**orf19.6079 Ty3_capsid domain-containing protein, Candida albicans [A0A1D8PC75]**

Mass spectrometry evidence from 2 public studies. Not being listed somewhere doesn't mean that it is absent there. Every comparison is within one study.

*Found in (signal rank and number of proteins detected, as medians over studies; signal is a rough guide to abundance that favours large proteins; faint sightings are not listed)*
- bone marrow-derived macrophages (Mus musculus with Candida albicans) | rank 4600 of 9300 (1 study)

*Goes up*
- Lee medium vs YNB minimal medium, in Candida albicans SC5314 cells: 3-fold (n=4)
- Spider medium vs YNB minimal medium, in Candida albicans SC5314 cells: 3.6-fold (n=4)